== Saccharomyces cerevisiae CCE1 Cruciform cutting endonuclease 1, mitochondrial ==

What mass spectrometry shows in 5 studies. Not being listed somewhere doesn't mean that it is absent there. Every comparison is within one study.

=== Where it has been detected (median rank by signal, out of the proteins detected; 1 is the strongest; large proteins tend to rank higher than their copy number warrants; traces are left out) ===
• cultured cells | #2700 of 3900 (3 studies, 72 to 3700)

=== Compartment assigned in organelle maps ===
• mitochondrion | yeast cells

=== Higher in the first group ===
• 2 h glycerol at 37°C vs glucose, wild type — Saccharomyces cerevisiae BY4741 cells — 2.7x (n=4)
• 2 ug/ml tunicamycin (3 h) vs untreated — whole-cell homogenate of Saccharomyces cerevisiae (strain SSY122) cells grown in SCD medium — quantified only in tunicamycin (n=3)